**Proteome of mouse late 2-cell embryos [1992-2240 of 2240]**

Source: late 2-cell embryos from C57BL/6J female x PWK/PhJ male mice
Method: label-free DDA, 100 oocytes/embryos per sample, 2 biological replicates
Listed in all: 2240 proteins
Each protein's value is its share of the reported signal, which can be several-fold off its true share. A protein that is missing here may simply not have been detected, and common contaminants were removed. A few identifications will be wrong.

1992. Retreg2; 4.2 ppm, seen in 1 of 2
1993. Tmem63b; 4.2 ppm, seen in 1 of 2
1994. Ireb2; 4.2 ppm, seen in 1 of 2
1995. Ubr3; 4.2 ppm
1996. Gnl1; 4.2 ppm, seen in 1 of 2
1997. Ccdc112; 4.2 ppm, seen in 1 of 2
1998. Nolc1; 4.1 ppm, seen in 1 of 2
1999. Hectd3; 4.1 ppm, seen in 1 of 2
2000. Actr10; 4.1 ppm, seen in 1 of 2
2001. Psme3ip1; 4.1 ppm, seen in 1 of 2
2002. Dcps; 4.1 ppm, seen in 1 of 2
2003. Tamm41; 4.1 ppm, seen in 1 of 2
2004. Smc4; 4 ppm, seen in 1 of 2
2005. Bnip1; 4 ppm, seen in 1 of 2
2006. Slc6a7; 4 ppm, seen in 1 of 2
2007. Pard3; 4 ppm
2008. Hgsnat; 4 ppm, seen in 1 of 2
2009. Itm2b; 4 ppm, seen in 1 of 2
2010. Ndufa5; 4 ppm, seen in 1 of 2
2011. Sephs1; 3.9 ppm, seen in 1 of 2
2012. Pcid2; 3.9 ppm, seen in 1 of 2
2013. Noct; 3.9 ppm, seen in 1 of 2
2014. Gna11; 3.9 ppm, seen in 1 of 2
2015. Ccdc117; 3.9 ppm, seen in 1 of 2
2016. Snap23; 3.9 ppm, seen in 1 of 2
2017. Ndfip1; 3.9 ppm, seen in 1 of 2
2018. Nudcd1; 3.8 ppm, seen in 1 of 2
2019. Fam241b; 3.8 ppm, seen in 1 of 2
2020. Sqstm1; 3.8 ppm, seen in 1 of 2
2021. Trappc6b; 3.8 ppm, seen in 1 of 2
2022. Hadh; 3.8 ppm, seen in 1 of 2
2023. Trappc2l; 3.8 ppm, seen in 1 of 2
2024. Hid1; 3.8 ppm, seen in 1 of 2
2025. Spdl1; 3.8 ppm, seen in 1 of 2
2026. Atp9a; 3.8 ppm, seen in 1 of 2
2027. Limk1; 3.7 ppm, seen in 1 of 2
2028. Nuf2; 3.7 ppm, seen in 1 of 2
2029. Pde3a; 3.7 ppm, seen in 1 of 2
2030. Ubac1; 3.7 ppm, seen in 1 of 2
2031. Cetn2; 3.7 ppm, seen in 1 of 2
2032. Slc25a11; 3.7 ppm, seen in 1 of 2
2033. Rpl34; 3.7 ppm, seen in 1 of 2
2034. Ndufa12; 3.7 ppm, seen in 1 of 2
2035. Cks2; 3.7 ppm, seen in 1 of 2
2036. Dpcd; 3.6 ppm, seen in 1 of 2
2037. Armc8; 3.6 ppm, seen in 1 of 2
2038. Sarnp; 3.6 ppm, seen in 1 of 2
2039. Htt; 3.6 ppm, seen in 1 of 2
2040. Washc5; 3.6 ppm, seen in 1 of 2
2041. Myo5a; 3.6 ppm, seen in 1 of 2
2042. Abhd16a; 3.6 ppm, seen in 1 of 2
2043. Lrrfip1; 3.6 ppm, seen in 1 of 2
2044. Tm9sf1; 3.6 ppm, seen in 1 of 2
2045. Hnrnpm; 3.6 ppm, seen in 1 of 2
2046. Otulin; 3.5 ppm, seen in 1 of 2
2047. Pfkm; 3.5 ppm, seen in 1 of 2
2048. Serinc1; 3.5 ppm, seen in 1 of 2
2049. Erlin1; 3.5 ppm, seen in 1 of 2
2050. Ranbp9; 3.5 ppm, seen in 1 of 2
2051. Lgalsl; 3.5 ppm, seen in 1 of 2
2052. Ctnna2; 3.4 ppm, seen in 1 of 2
2053. Atg4a; 3.4 ppm
2054. Tmem87a; 3.4 ppm, seen in 1 of 2
2055. Hspa12a; 3.4 ppm, seen in 1 of 2
2056. Tktl2; 3.4 ppm, seen in 1 of 2
2057. Osbpl10; 3.4 ppm
2058. Ufl1; 3.4 ppm, seen in 1 of 2
2059. Nudt19; 3.4 ppm, seen in 1 of 2
2060. Ufc1; 3.3 ppm, seen in 1 of 2
2061. Slc30a9; 3.3 ppm, seen in 1 of 2
2062. Stx7; 3.3 ppm, seen in 1 of 2
2063. Rela; 3.3 ppm, seen in 1 of 2
2064. Cog8; 3.3 ppm, seen in 1 of 2
2065. Rpl36a; 3.3 ppm, seen in 1 of 2
2066. Txlng; 3.3 ppm, seen in 1 of 2
2067. Abl2; 3.3 ppm, seen in 1 of 2
2068. Dab2; 3.2 ppm, seen in 1 of 2
2069. Slc25a17; 3.2 ppm
2070. Bmp2k; 3.2 ppm
2071. Pfkp; 3.2 ppm, seen in 1 of 2
2072. Cnot11; 3.2 ppm, seen in 1 of 2
2073. Guk1; 3.2 ppm, seen in 1 of 2
2074. Gfm2; 3.2 ppm, seen in 1 of 2
2075. Ube2j1; 3.2 ppm, seen in 1 of 2
2076. Nup85; 3.2 ppm, seen in 1 of 2
2077. Gcn1; 3.2 ppm, seen in 1 of 2
2078. Tmem59; 3.1 ppm, seen in 1 of 2
2079. Rfc2; 3.1 ppm, seen in 1 of 2
2080. Smchd1; 3.1 ppm, seen in 1 of 2
2081. Stam2; 3.1 ppm, seen in 1 of 2
2082. Fbxo38; 3.1 ppm, seen in 1 of 2
2083. Nanos2; 3.1 ppm, seen in 1 of 2
2084. Ndufa11; 3 ppm, seen in 1 of 2
2085. Cnot6l; 3 ppm, seen in 1 of 2
2086. Faim; 3 ppm, seen in 1 of 2
2087. Clasp1; 2.9 ppm, seen in 1 of 2
2088. Trappc5; 2.9 ppm, seen in 1 of 2
2089. Med4; 2.9 ppm, seen in 1 of 2
2090. Exosc4; 2.9 ppm, seen in 1 of 2
2091. Cyfip1; 2.9 ppm, seen in 1 of 2
2092. Zpr1; 2.9 ppm, seen in 1 of 2
2093. Zswim3; 2.9 ppm, seen in 1 of 2
2094. Mmab; 2.9 ppm, seen in 1 of 2
2095. Pex7; 2.9 ppm, seen in 1 of 2
2096. Macrod1; 2.8 ppm, seen in 1 of 2
2097. Rsc1a1; 2.8 ppm, seen in 1 of 2
2098. Rabgap1; 2.8 ppm, seen in 1 of 2
2099. L2hgdh; 2.8 ppm, seen in 1 of 2
2100. Lzic; 2.8 ppm, seen in 1 of 2
2101. Pmpca; 2.8 ppm, seen in 1 of 2
2102. Alyref/Alyref2; 2.8 ppm, seen in 1 of 2
2103. Epb41; 2.8 ppm, seen in 1 of 2
2104. Acot2; 2.8 ppm, seen in 1 of 2
2105. Reep6; 2.7 ppm, seen in 1 of 2
2106. Cog6; 2.7 ppm, seen in 1 of 2
2107. Strip1; 2.7 ppm, seen in 1 of 2
2108. Ewsr1; 2.7 ppm, seen in 1 of 2
2109. Rwdd1; 2.7 ppm, seen in 1 of 2
2110. Coq6; 2.6 ppm, seen in 1 of 2
2111. Ddhd1; 2.6 ppm, seen in 1 of 2
2112. Ngef; 2.6 ppm, seen in 1 of 2
2113. Mt-Cyb; 2.6 ppm, seen in 1 of 2
2114. Whamm; 2.6 ppm, seen in 1 of 2
2115. Wdsub1; 2.6 ppm, seen in 1 of 2
2116. Adss1; 2.5 ppm, seen in 1 of 2
2117. Osbpl11; 2.5 ppm, seen in 1 of 2
2118. Ralgps2; 2.5 ppm, seen in 1 of 2
2119. Abat; 2.5 ppm, seen in 1 of 2
2120. Lipt2; 2.5 ppm, seen in 1 of 2
2121. Nin; 2.5 ppm, seen in 1 of 2
2122. Hddc2; 2.5 ppm, seen in 1 of 2
2123. Kctd5; 2.4 ppm, seen in 1 of 2
2124. Mavs; 2.4 ppm, seen in 1 of 2
2125. Vti1a; 2.4 ppm, seen in 1 of 2
2126. Htatip2; 2.4 ppm, seen in 1 of 2
2127. Ccdc90b; 2.4 ppm, seen in 1 of 2
2128. Slc26a6; 2.3 ppm, seen in 1 of 2
2129. Gpr107; 2.3 ppm, seen in 1 of 2
2130. Rgs10; 2.3 ppm, seen in 1 of 2
2131. Mkln1; 2.3 ppm, seen in 1 of 2
2132. Rchy1; 2.2 ppm, seen in 1 of 2
2133. Usp38; 2.2 ppm, seen in 1 of 2
2134. Alg2; 2.2 ppm, seen in 1 of 2
2135. Epn2; 2.2 ppm, seen in 1 of 2
2136. Mctp2; 2.2 ppm, seen in 1 of 2
2137. Cmtr2; 2.2 ppm, seen in 1 of 2
2138. Dctn4; 2.1 ppm, seen in 1 of 2
2139. Rbm3; 2.1 ppm, seen in 1 of 2
2140. Faf2; 2.1 ppm, seen in 1 of 2
2141. Dbil5; 2.1 ppm, seen in 1 of 2
2142. Thumpd3; 2 ppm, seen in 1 of 2
2143. Gcdh; 2 ppm, seen in 1 of 2
2144. Scrn3; 2 ppm, seen in 1 of 2
2145. Ptpn21; 2 ppm, seen in 1 of 2
2146. Itfg1; 1.9 ppm, seen in 1 of 2
2147. Haus7; 1.9 ppm, seen in 1 of 2
2148. Cog5; 1.9 ppm, seen in 1 of 2
2149. Tdrd3; 1.9 ppm, seen in 1 of 2
2150. Crlf3; 1.9 ppm, seen in 1 of 2
2151. Sap18; 1.9 ppm, seen in 1 of 2
2152. Ppp2r2d; 1.9 ppm, seen in 1 of 2
2153. Akap4; 1.9 ppm, seen in 1 of 2
2154. Ranbp2; 1.8 ppm, seen in 1 of 2
2155. Cpsf2; 1.8 ppm, seen in 1 of 2
2156. Cdc73; 1.8 ppm, seen in 1 of 2
2157. Xpnpep1; 1.8 ppm, seen in 1 of 2
2158. Elp1; 1.8 ppm, seen in 1 of 2
2159. Psen1; 1.8 ppm, seen in 1 of 2
2160. Exosc5; 1.7 ppm, seen in 1 of 2
2161. Naa40; 1.7 ppm, seen in 1 of 2
2162. Selenos; 1.7 ppm, seen in 1 of 2
2163. Tubg2/Tubg1; 1.7 ppm, seen in 1 of 2
2164. Tbc1d13; 1.7 ppm, seen in 1 of 2
2165. Acin1; 1.7 ppm, seen in 1 of 2
2166. Gxylt1; 1.7 ppm, seen in 1 of 2
2167. Atg2a; 1.6 ppm, seen in 1 of 2
2168. Mcfd2; 1.6 ppm, seen in 1 of 2
2169. Aida; 1.6 ppm, seen in 1 of 2
2170. Ccdc97; 1.6 ppm, seen in 1 of 2
2171. Stx6; 1.6 ppm, seen in 1 of 2
2172. Nbr1; 1.6 ppm, seen in 1 of 2
2173. Blvra; 1.5 ppm, seen in 1 of 2
2174. Pdpr; 1.5 ppm, seen in 1 of 2
2175. Pelo; 1.5 ppm, seen in 1 of 2
2176. Depdc7; 1.5 ppm, seen in 1 of 2
2177. Lman2l; 1.4 ppm, seen in 1 of 2
2178. Ndufaf4; 1.4 ppm, seen in 1 of 2
2179. Rps6ka6; 1.4 ppm, seen in 1 of 2
2180. Klhl18; 1.4 ppm, seen in 1 of 2
2181. Pikfyve; 1.3 ppm, seen in 1 of 2
2182. Oxct2a/Oxct2b; 1.3 ppm, seen in 1 of 2
2183. Nek3; 1.3 ppm, seen in 1 of 2
2184. Rab35; 1.3 ppm, seen in 1 of 2
2185. Ttc19; 1.2 ppm, seen in 1 of 2
2186. Ocm; 1.2 ppm, seen in 1 of 2
2187. Cox18; 1.2 ppm, seen in 1 of 2
2188. Slc27a1; 1.2 ppm, seen in 1 of 2
2189. Pctp; 1.2 ppm, seen in 1 of 2
2190. Fxn; 1.2 ppm, seen in 1 of 2
2191. Atp8a1; 1.2 ppm, seen in 1 of 2
2192. Plekha3; 1.2 ppm, seen in 1 of 2
2193. Usp24; 1.2 ppm, seen in 1 of 2
2194. Mettl26; 1.1 ppm, seen in 1 of 2
2195. Mogs; 1.1 ppm, seen in 1 of 2
2196. Parg; 1.1 ppm, seen in 1 of 2
2197. Ccs; 1.1 ppm, seen in 1 of 2
2198. Pofut2; 1.1 ppm, seen in 1 of 2
2199. Gcfc2; 1.1 ppm, seen in 1 of 2
2200. Pik3cb; 1.1 ppm, seen in 1 of 2
2201. Nt5dc1; 1.1 ppm, seen in 1 of 2
2202. Fdxr; 1.1 ppm, seen in 1 of 2
2203. Rer1; 1.1 ppm, seen in 1 of 2
2204. Ska1; 1 ppm, seen in 1 of 2
2205. Sgf29; 0.97 ppm, seen in 1 of 2
2206. Fadd; 0.96 ppm, seen in 1 of 2
2207. Atp11c; 0.96 ppm, seen in 1 of 2
2208. Fut8; 0.92 ppm, seen in 1 of 2
2209. Nudt8; 0.92 ppm, seen in 1 of 2
2210. Zranb2; 0.85 ppm, seen in 1 of 2
2211. Acox1; 0.82 ppm, seen in 1 of 2
2212. Smarca2; 0.8 ppm, seen in 1 of 2
2213. Dmxl2; 0.75 ppm, seen in 1 of 2
2214. Maip1; 0.74 ppm, seen in 1 of 2
2215. Usp16; 0.72 ppm, seen in 1 of 2
2216. Chn1; 0.7 ppm, seen in 1 of 2
2217. Heatr6; 0.7 ppm, seen in 1 of 2
2218. Tango2; 0.68 ppm, seen in 1 of 2
2219. Lipt1; 0.64 ppm, seen in 1 of 2
2220. Nsd1; 0.59 ppm, seen in 1 of 2
2221. Washc4; 0.58 ppm, seen in 1 of 2
2222. Haus2; 0.57 ppm, seen in 1 of 2
2223. Dcbld2; 0.55 ppm, seen in 1 of 2
2224. Hps6; 0.54 ppm, seen in 1 of 2
2225. Pstpip2; 0.53 ppm, seen in 1 of 2
2226. Vps51; 0.51 ppm, seen in 1 of 2
2227. Ptprj; 0.5 ppm, seen in 1 of 2
2228. Fcho2; 0.48 ppm, seen in 1 of 2
2229. Usp2; 0.47 ppm, seen in 1 of 2
2230. Gatd1; 0.47 ppm, seen in 1 of 2
2231. Ghdc; 0.44 ppm, seen in 1 of 2
2232. Agpat3; 0.42 ppm, seen in 1 of 2
2233. Trappc9; 0.41 ppm, seen in 1 of 2
2234. Ppie; 0.41 ppm, seen in 1 of 2
2235. Stk25; 0.39 ppm, seen in 1 of 2
2236. Birc5; 0.37 ppm, seen in 1 of 2
2237. Chm; 0.35 ppm, seen in 1 of 2
2238. Mgrn1; 0.33 ppm, seen in 1 of 2
2239. Txndc11; 0.18 ppm, seen in 1 of 2
2240. Sccpdh; 0.16 ppm, seen in 1 of 2